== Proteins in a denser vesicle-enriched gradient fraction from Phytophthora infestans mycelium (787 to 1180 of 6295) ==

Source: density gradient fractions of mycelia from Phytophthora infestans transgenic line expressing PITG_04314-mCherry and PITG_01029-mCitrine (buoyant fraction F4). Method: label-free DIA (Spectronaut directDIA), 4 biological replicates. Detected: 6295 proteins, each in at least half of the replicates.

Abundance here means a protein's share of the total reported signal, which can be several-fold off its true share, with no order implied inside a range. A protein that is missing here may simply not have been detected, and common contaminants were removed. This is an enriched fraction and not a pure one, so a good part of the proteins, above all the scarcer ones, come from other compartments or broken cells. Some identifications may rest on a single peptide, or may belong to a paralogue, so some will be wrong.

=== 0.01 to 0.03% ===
- PITG_00023 (mitoferrin-like protein)
- PITG_00037 (conserved hypothetical protein)
- PITG_00212 (conserved hypothetical protein)
- PITG_00291 (scavenger mRNA-decapping enzyme DcpS, putative)
- PITG_00314 (conserved hypothetical protein)
- PITG_00335 (conserved hypothetical protein)
- PITG_00564 (conserved hypothetical protein)
- PITG_00565 (conserved hypothetical protein)
- PITG_00571 (bifunctional purine biosynthesis protein PURH, putative)
- PITG_00656 (conserved hypothetical protein)
- PITG_00697 (conserved hypothetical protein)
- PITG_00764 (V-type proton ATPase subunit H, putative)
- PITG_00954 (conserved hypothetical protein)
- PITG_01004 (hypothetical protein)
- PITG_01050 (Amino Acid-Polyamine-Organocation (APC) Family)
- PITG_01103 (phosphatidylinositol synthase (PIS))
- PITG_01128 (putative fatty-acid-CoA ligase, putative)
- PITG_01139 (conserved hypothetical protein)
- PITG_01184 (eukaryotic translation initiation factor 3 subunit G, putative)
- PITG_01239 (conserved hypothetical protein)
- PITG_01246 (conserved hypothetical protein)
- PITG_01253 (aldehyde dehydrogenase, mitochondrial precursor)
- PITG_01259 (nuclear pore complex protein, putative)
- PITG_01260 (S-phase kinase-associated protein 1A)
- PITG_01313 (conserved hypothetical protein)
- PITG_01330 (lysophospholipid acyltransferase, putative)
- PITG_01398 (beta-glucosidase, putative)
- PITG_01450 (HECT E3 ubiquitin ligase, putative)
- PITG_01591 (conserved hypothetical protein)
- PITG_01694 (peptidyl-prolyl cis-trans isomerase 1)
- PITG_01705 (hypothetical protein)
- PITG_01721 (Drug/Metabolite Transporter (DMT) Superfamily)
- PITG_01762 (glycyl-tRNA synthetase)
- PITG_01855 (mannosyl-oligosaccharide alpha-1,2-mannosidase, putative)
- PITG_01867 (splicing factor U2af large subunit, putative)
- PITG_02103 (glycoside hydrolase, putative)
- PITG_02112 (3-hydroxyisobutyryl-CoA hydrolase, putative)
- PITG_02186 (FKBP-type peptidyl-prolyl cis-trans isomerase, putative)
- PITG_02339 (26S proteasome non-ATPase regulatory subunit 12, putative)
- PITG_02528 (elongator complex protein, putative)
- PITG_02533 (conserved hypothetical protein)
- PITG_02555 (conserved hypothetical protein)
- PITG_02607 (peroxisomal multifunctional enzyme, putative)
- PITG_02642 (pyruvate dehydrogenase)
- PITG_02696 (vacuolar protein sorting-associated protein, putative)
- PITG_02752 (ribosomal RNA methyltransferase nop2-like protein)
- PITG_02921 (valyl-tRNA synthetase)
- PITG_03101 (conserved hypothetical protein)
- PITG_03252 (alpha-soluble NSF attachment protein, putative)
- PITG_03308 (conserved hypothetical protein)
- PITG_03329 (conserved hypothetical protein)
- PITG_03339 (conserved hypothetical protein)
- PITG_03360 (AP-4 complex subunit epsilon, putative)
- PITG_03420 (50S ribosomal protein L13)
- PITG_03440 (malate synthase)
- PITG_03460 (seryl-tRNA synthetase)
- PITG_03468 (endoplasmic oxidoreductin, putative)
- PITG_03472 (callose synthase, putative)
- PITG_03483 (splicing factor U2af large subunit, putative)
- PITG_03486 (conserved hypothetical protein)
- PITG_03599 (alanine aminotransferase 2)
- PITG_03658 (phosphoglycerate mutase, putative)
- PITG_03661 (cysteinyl-tRNA synthetase, putative)
- PITG_03685 (2-amino-3-ketobutyrate coenzyme A ligase, mitochondrial precursor)
- PITG_03719 (voltage-gated potassium channel subunit beta, putative)
- PITG_03759 (conserved hypothetical protein)
- PITG_03783 (Mitochondrial Protein Translocase (MPT) Family)
- PITG_03845 (conserved hypothetical protein)
- PITG_03855 (DNA-directed RNA polymerase I subunit RPA1, putative)
- PITG_03877 (conserved hypothetical protein)
- PITG_04334 (conserved hypothetical protein)
- PITG_04608 (conserved hypothetical protein)
- PITG_04661 (L-aminoadipate-semialdehyde dehydrogenase large subunit, putative)
- PITG_04958 (coatomer subunit beta')
- PITG_05058 (elongation factor Tu GTP-binding domain-containing protein)
- PITG_05079 (glycosyltransferase)
- PITG_05115 (HECT E3 ubiquitin ligase, putative)
- PITG_05127 (fatty acid desaturase, putative)
- PITG_05301 (translation elongation factor 1-alpha, putative)
- PITG_05374 (argininosuccinate synthase)
- PITG_05391 (histone H1, putative)
- PITG_05465 (L-gulonolactone oxidase, putative)
- PITG_05542 (3-hydroxyacyl-CoA dehydrogenase, putative)
- PITG_05582 (glutathione S-transferase, putative)
- PITG_05604 (conserved hypothetical protein)
- PITG_05609 (conserved hypothetical protein)
- PITG_05660 (putative GPI-anchored serine rich tenascin-like glycoprotein)
- PITG_05934 (conserved hypothetical protein)
- PITG_06001 (ATP-binding Cassette (ABC) superfamily)
- PITG_06003 (conserved hypothetical protein)
- PITG_06170 (conserved hypothetical protein)
- PITG_06176 (conserved hypothetical protein)
- PITG_06554 (cytochrome P450, putative)
- PITG_06615 (H - or Na -translocating F-type, V-type and A-type ATPase (F-ATPase) Superfamily)
- PITG_06619 (ADP-ribosylation factor family)
- PITG_06635 (signal recognition particle, putative)
- PITG_06716 (tafazzin-like protein)
- PITG_06731 (H -translocating Pyrophosphatase (H -PPase) Family)
- PITG_06753 (paired amphipathic helix protein Sin3, putative)
- PITG_06766 (conserved hypothetical protein)
- PITG_06896 (proline iminopeptidase)
- PITG_06992 (glucosidase 2 subunit beta, putative)
- PITG_07017 (conserved hypothetical protein)
- PITG_07036 (ubiquitin activating enzyme, E1 family, putative)
- PITG_07276 (exopolysaccharide phosphotransferase, putative)
- PITG_07286 (phosphatidylinositol kinase)
- PITG_07567 (brefeldin A-inhibited guanine nucleotide-exchange protein, putative)
- PITG_08016 (vesicle-trafficking protein SEC22b, putative)
- PITG_08049 (Equilibrative Nucleoside Transporter (ENT) Family)
- PITG_08301 (conserved hypothetical protein)
- PITG_08392 (FACT complex subunit SPT16, putative)
- PITG_08578 (Mitochondrial Carrier (MC) Family)
- PITG_08657 (conserved hypothetical protein)
- PITG_08714 (lysyl-tRNA synthetase)
- PITG_08715 (conserved hypothetical protein)
- PITG_08734 (Chloride Channel (ClC) Family)
- PITG_08827 (VAC14 family protein)
- PITG_08993 (conserved hypothetical protein)
- PITG_09284 (actin, putative)
- PITG_09315 (conserved hypothetical protein)
- PITG_09488 (small nuclear ribonucleoprotein Sm D3)
- PITG_09493 (Mitochondrial Protein Translocase (MPT) Family)
- PITG_09587 (mannose-P-dolichol utilization defect 1 protein)
- PITG_09666 (conserved hypothetical protein)
- PITG_09792 (DEAD/DEAH box RNA helicase, putative)
- PITG_09863 (septum site-determining protein minD)
- PITG_09950 (conserved hypothetical protein)
- PITG_10006 (conserved hypothetical protein)
- PITG_10022 (vacuolar protein sorting-associated protein 8)
- PITG_10087 (conserved hypothetical protein)
- PITG_10335 (carnitine O-palmitoyltransferase 2, putative)
- PITG_10343 (conserved hypothetical protein)
- PITG_10822 (Mitochondrial Protein Translocase (MPT) Family)
- PITG_10858 (glycine cleavage system H protein, mitochondrial precursor)
- PITG_10862 (cytochrome c oxidase assembly protein COX11, mitochondrial precursor)
- PITG_10883 (26S proteasome non-ATPase regulatory subunit, putative)
- PITG_10969 (pre-mRNA-processing-splicing factor 8)
- PITG_10971 (protein kinase, putative)
- PITG_11063 (26S proteasome non-ATPase regulatory subunit 7)
- PITG_11198 (nucleolar GTP-binding protein 1)
- PITG_11215 (DnaJ subfamily C protein)
- PITG_11425 (transcriptional repressor TUP1-like protein)
- PITG_11451 (conserved hypothetical protein)
- PITG_11630 (eukaryotic translation initiation factor 1A, putative)
- PITG_11677 (diacylglycerol acyltransferase, putative)
- PITG_11743 (nuclear pore complex protein, putative)
- PITG_11789 (conserved hypothetical protein)
- PITG_12053 (acetylornithine aminotransferase, mitochondrial precursor)
- PITG_12141 (H - or Na -translocating F-type, V-type and A-type ATPase (F-ATPase) Superfamily)
- PITG_12327 (conserved hypothetical protein)
- PITG_12494 (transmembrane protein, putative)
- PITG_12520 (conserved hypothetical protein)
- PITG_12535 (eukaryotic peptide chain release factor subunit 1)
- PITG_12663 (conserved hypothetical protein)
- PITG_12691 (conserved hypothetical protein)
- PITG_12725 (cysteine synthase)
- PITG_12881 (dolichyl-diphosphooligosaccharide-protein glycosyltransferase subunit, putative)
- PITG_13003 (glucose transporter, putative)
- PITG_13042 (conserved hypothetical protein)
- PITG_13074 (cysteine protease family C01A, putative)
- PITG_13112 (conserved hypothetical protein)
- PITG_13153 (GTP-binding protein, putative)
- PITG_13174 (translation initiation factor IF-2, putative)
- PITG_13178 (elongation of very long chain fatty acids protein, putative)
- PITG_13256 (conserved hypothetical protein)
- PITG_13341 (2,4-dienoyl-CoA reductase, mitochondrial precursor)
- PITG_13391 (trans-acting enoyl reductase, putative)
- PITG_13737 (protoplast secreted protein 2 precursor)
- PITG_13779 (conserved hypothetical protein)
- PITG_13918 (N-terminal acetyltransferase A complex subunit nat1-like protein)
- PITG_13939 (conserved hypothetical protein)
- PITG_14473 (conserved hypothetical protein)
- PITG_14609 (eukaryotic translation initiation factor 2 subunit beta)
- PITG_14712 (cell division protease ftsH)
- PITG_14750 (conserved hypothetical protein)
- PITG_14808 (ferrochelatase, mitochondrial precursor)
- PITG_14816 (conserved hypothetical protein)
- PITG_14854 (signal recognition particle, putative)
- PITG_15057 (cysteine desulfurase 1, mitochondrial precursor)
- PITG_15090 (50S ribosomal protein L11)
- PITG_15243 (phosphate acetyltransferase)
- PITG_15321 (aminomethyltransferase)
- PITG_15393 (eukaryotic translation initiation factor, putative)
- PITG_15609 (conserved hypothetical protein)
- PITG_15755 (AP-3 complex subunit beta, putative)
- PITG_15778 (diphosphomevalonate decarboxylase)
- PITG_15807 (conserved hypothetical protein)
- PITG_15980 (glycoside hydrolase, putative)
- PITG_16090 (conserved hypothetical protein)
- PITG_16207 (pre-mRNA-splicing helicase BRR2, putative)
- PITG_16328 (tyrosyl-tRNA synthetase, putative)
- PITG_16499 (cytochrome P450, putative)
- PITG_16671 (26S proteasome non-ATPase regulatory subunit 3)
- PITG_16808 (ATP-binding Cassette (ABC) Superfamily)
- PITG_16984 (cellulose synthase 4)
- PITG_17023 (phosphoglycerate/bisphosphoglycerate mutase)
- PITG_17068 (conserved hypothetical protein)
- PITG_17239 (calcineurin-like phosphoesterase, putative)
- PITG_17445 (glycerol kinase 1)
- PITG_17512 (calcium/calmodulin-dependent protein kinase, putative)
- PITG_17993 (conserved hypothetical protein)
- PITG_18049 (chromosome segregation protein, putative)
- PITG_18054 (50S ribosomal protein L7/L12, putative)
- PITG_18171 (mitochondrial 2-oxoglutarate/malate carrier protein, putative)
- PITG_18328 (conserved hypothetical protein)
- PITG_18392 (T-complex protein 1 subunit beta)
- PITG_18632
- PITG_18713 (Rab6 family GTPase, putative)
- PITG_18731 (26S proteasome non-ATPase regulatory subunit, putative)
- PITG_18823 (Crinkler (CRN) family protein)
- PITG_18934 (calreticulin precursor)
- PITG_19128 (conserved hypothetical protein)
- PITG_19551 (conserved hypothetical protein)
- PITG_19646 (pre-mRNA-processing factor 19, putative)
- PITG_19772 (hypothetical protein)
- PITG_19854 (conserved hypothetical protein)
- PITG_19877 (guanylate-binding protein, putative)
- PITG_20139 (Resistance-Nodulation-Cell Division (RND) Superfamily)
- PITG_20388 (conserved hypothetical protein)
- PITG_20795 (ribosomal protein)
- PITG_20796 (conserved hypothetical protein)
- PITG_20904 (small nuclear ribonucleoprotein Sm D1)
- PITG_20970 (triosephosphate isomerase/glyceraldehyde-3-phosphate dehydrogenase, putative)
- PITG_21336 (patatin like protein)
- PITG_21395 (CBL-interacting serine/threonine-protein kinase, putative)
- PITG_21540 (Resistance-Nodulation-Cell Division (RND) Superfamily)
- PITG_21620 (fumarylacetoacetate (FAA) hydrolase, putative)
- PITG_21759 (cytochrome P450, putative)
- PITG_22200 (conserved hypothetical protein)
- PITG_22391 (sodium transport ATPase, putative)
- PITG_22928 (glutaryl-CoA dehydrogenase, putative)
- PITG_22959 (protein kinase, putative)

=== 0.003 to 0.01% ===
- PITG_00144 (conserved hypothetical protein)
- PITG_00299 (alpha-1,3-mannosyltransferase, putative)
- PITG_00625 (monooxygenase, putative)
- PITG_00681 (Rab1 family GTPase, putative)
- PITG_00688 (cytochrome oxidase assembly protein, putative)
- PITG_00787 (CRM1 C terminal Exportin 1-like protein)
- PITG_00863 (DEAD/DEAH box RNA helicase, putative)
- PITG_00923 (phospholipase D, Pi-PLD-like-3)
- PITG_01244 (conserved hypothetical protein)
- PITG_01290 (peptidyl-prolyl cis-trans isomerase C)
- PITG_01317 (conserved hypothetical protein)
- PITG_01457 (conserved hypothetical protein)
- PITG_01470 (syntaxin-like protein)
- PITG_01502 (Cullin-associated NEDD8-dissociated protein, putative)
- PITG_01549 (succinate semialdehyde dehydrogenase, mitochondrial precursor)
- PITG_01683 (conserved hypothetical protein)
- PITG_01719 (conserved hypothetical protein)
- PITG_01858 (Der1-like family, putative)
- PITG_01923 (conserved hypothetical protein)
- PITG_01964 (conserved hypothetical protein)
- PITG_01985 (iron/zinc purple acid phosphatase-like protein)
- PITG_02038 (fructose 1,6 bisphosphatase)
- PITG_02239 (ATP-dependent hsl protease ATP-binding subunit hslU)
- PITG_02266 (ER degradation-enhancing alpha-mannosidase-like protein)
- PITG_02423 (cysteine protease family C01A, putative)
- PITG_02783 (multiple inositol polyphosphate phosphatase 1, putative)
- PITG_02902 (carbohydrate esterase, putative)
- PITG_02909 (carbohydrate-binding protein, putative)
- PITG_03143 (indigoidine synthase A family protein, putative)
- PITG_03177 (conserved hypothetical protein)
- PITG_03303 (conserved hypothetical protein)
- PITG_03371 (acyltransferase, putative)
- PITG_03389 (replication factor C subunit 4)
- PITG_03463 (carbohydrate esterase, putative)
- PITG_03478 (conserved hypothetical protein)
- PITG_03757
- PITG_03784 (conserved hypothetical protein)
- PITG_03856 (peptidyl-prolyl cis-trans isomerase, putative)
- PITG_03898 (serine protease family S01B, putative)
- PITG_04337 (conserved hypothetical protein)
- PITG_04457 (tripeptidyl-peptidase, putative)
- PITG_04500 (nucleosome assembly protein 1)
- PITG_04547 (conserved hypothetical protein)
- PITG_04603 (conserved hypothetical protein)
- PITG_04959 (conserved hypothetical protein)
- PITG_05112 (protein kinase, putative)
- PITG_05171 (60S ribosomal protein L44)
- PITG_05373 (alcohol dehydrogenase class-3, putative)
- PITG_05426 (Major Facilitator Superfamily (MFS))
- PITG_05434 (importin subunit beta, putative)
- PITG_05464 (conserved hypothetical protein)
- PITG_05519 (phosphatidylinositol 4-phosphate 5-kinase D3 (PIPK-D3/GPCR-PIPK))
- PITG_05638 (GTPase, putative)
- PITG_05679 (replication protein A 70 kDa DNA-binding subunit, putative)
- PITG_05884 (AP-2 complex subunit beta, putative)
- PITG_06320 (T-complex protein 1 subunit epsilon)
- PITG_06381 (hypothetical protein)
- PITG_06636 (conserved hypothetical protein)
- PITG_06906 (conserved hypothetical protein)
- PITG_07011 (conserved hypothetical protein)
- PITG_07027 (isocitrate lyase)
- PITG_07028 (peptidyl-prolyl cis-trans isomerase, putative)
- PITG_07243 (conserved hypothetical protein)
- PITG_07278 (protein kinase, putative)
- PITG_07342 (conserved hypothetical protein)
- PITG_07424 (cytochrome P450, putative)
- PITG_07573 (conserved hypothetical protein)
- PITG_07707 (conserved hypothetical protein)
- PITG_07790 (peroxisomal (S)-2-hydroxy-acid oxidase, putative)
- PITG_08195 (conserved hypothetical protein)
- PITG_08463 (coatomer subunit epsilon, putative)
- PITG_08598 (6-phosphogluconolactonase, putative)
- PITG_08747 (Mitochondrial Carrier (MC) Family)
- PITG_08846 (mannitol dehydrogenase, putative)
- PITG_08919 (conserved hypothetical protein)
- PITG_09348 (glutaredoxin, putative)
- PITG_09413 (sterol 3-beta-glucosyltransferase, putative)
- PITG_09504 (methionine aminopeptidase, putative)
- PITG_09548 (syntaxin-like protein)
- PITG_09702 (conserved hypothetical protein)
- PITG_09726 (phosphoribosylaminoimidazole carboxylase)
- PITG_09789 (conserved hypothetical protein)
- PITG_09890 (alternative oxidase, mitochondrial precursor)
- PITG_09965 (protein transport Sec23/Sec24-like protein)
- PITG_10026 (phosphatidate cytidylyltransferase, putative)
- PITG_10674 (CorA Metal Ion Transporter (MIT) Family)
- PITG_10765 (beta-glucan synthesis-associated protein, putative)
- PITG_10819 (midasin-like protein)
- PITG_11127 (coatomer subunit delta, putative)
- PITG_11143 (AP-1 complex subunit gamma-1)
- PITG_11161 (2-oxoisovalerate dehydrogenase alpha subunit, mitochondrial precursor)
- PITG_11291 (conserved hypothetical protein)
- PITG_11452 (conserved hypothetical protein)
- PITG_11457 (phosphoribosylformylglycinamidine synthase)
- PITG_11705 (conserved hypothetical protein)
- PITG_11755 (putative GPI-anchored serine-threonine rich hypothetical protein)
- PITG_11856 (C2 domain-containing protein, putative)
- PITG_11923 (mitochondrial 39-S ribosomal protein L47, putative)
- PITG_12193 (50S ribosomal protein L1)
- PITG_12286 (ADP-ribosylation factor family)
- PITG_12289 (H - or Na -translocating F-type, V-type and A-type ATPase (F-ATPase) Superfamily)
- PITG_12692 (conserved hypothetical protein)
- PITG_13103 (fimbrin-like protein)
- PITG_13235 (putative P-type ATPase)
- PITG_13265 (adenosine kinase)
- PITG_13342 (conserved hypothetical protein)
- PITG_13399 (asparagine synthetase)
- PITG_13682 (hypothetical protein)
- PITG_13750 (conserved hypothetical protein)
- PITG_13768 (acyl-CoA-binding domain-containing protein, putative)
- PITG_13831 (tryptophanyl-tRNA synthetase)
- PITG_13905 (116 kDa U5 small nuclear ribonucleoprotein component, putative)
- PITG_14014 (ATP-binding Cassette (ABC) Superfamily)
- PITG_14285 (vesicle-associated membrane protein, putative)
- PITG_14389 (conserved hypothetical protein)
- PITG_14639 (aminotransferase, putative)
- PITG_14835 (conserved hypothetical protein)
- PITG_14941 (conserved hypothetical protein)
- PITG_15660 (mitochondrial carnitine/acylcarnitine carrier protein, putative)
- PITG_15890 (threonine protease family T01A, putative)
- PITG_16024 (riboflavin synthase subunit alpha, putative)
- PITG_16062 (conserved hypothetical protein)
- PITG_16078 (conserved hypothetical protein)
- PITG_16117 (conserved hypothetical protein)
- PITG_16353 (conserved hypothetical protein)
- PITG_16461 (protein kinase, putative)
- PITG_16740 (conserved hypothetical protein)
- PITG_16792 (nucleolar GTP-binding protein 2)
- PITG_16834 (exodeoxyribonuclease)
- PITG_16900 (cleft lip and palate transmembrane family protein)
- PITG_17034 (Annexin (Annexin) Family)
- PITG_17042 (protein RER1A)
- PITG_17245 (conserved hypothetical protein)
- PITG_17263 (regulator of microtubule dynamics protein, putative)
- PITG_17287 (AP-1 complex subunit beta, putative)
- PITG_17516 (S-adenosylmethionine synthetase 2)
- PITG_17674 (5'-3' exoribonuclease 1, putative)
- PITG_17987 (conserved hypothetical protein)
- PITG_18055 (mitochondrial inner membrane protease ATP23)
- PITG_18107 (Der1-like family, putative)
- PITG_18297 (ATP-binding Cassette (ABC) Superfamily)
- PITG_18330 (conserved hypothetical protein)
- PITG_18396 (conserved hypothetical protein)
- PITG_18421 (large subunit GTPase 1)
- PITG_18545 (tetrahydrofolate dehydrogenase)
- PITG_18728 (conserved hypothetical protein)
- PITG_18747 (GlcNac transferase)
- PITG_19213 (mitogen-activated protein kinase, putative)
- PITG_19263 (sulfite reductase)
- PITG_19448 (50S ribosomal protein L17, putative)
- PITG_19514 (conserved hypothetical protein)
- PITG_19880 (hypothetical protein)
- PITG_20116 (50S ribosomal protein L15)
- PITG_20384 (conserved hypothetical protein)
- PITG_20718 (conserved hypothetical protein)
- PITG_20799 (conserved hypothetical protein)
- PITG_20907 (cobalamin synthesis protein, putative)
- PITG_21377 (conserved hypothetical protein)
- PITG_21886 (histidyl-tRNA synthetase)
- PITG_22685 (dihydroxy-acid dehydratase, putative)
- PITG_23192 (small nuclear ribonucleoprotein F, putative)
- PITG_23204 (ubiquitin-activating enzyme (E1), putative)